# Danio rerio Transcription factor A, mitochondrial (tfam)

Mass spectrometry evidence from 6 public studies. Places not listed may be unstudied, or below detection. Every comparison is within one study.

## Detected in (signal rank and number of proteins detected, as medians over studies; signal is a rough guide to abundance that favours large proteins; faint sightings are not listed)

- sperm [#1200 of 4700 (1 study)]
- larval trunk [#2100 of 5700 (1 study)]
- ventricle [#2100 of 5000 (1 study)]
- atrium [#2600 of 5300 (1 study)]
- larva [#3000 of 6000 (1 study)]
- PAC2 cells [#3400 of 6400 (1 study)]
- liver [#3500 of 5200 (1 study)]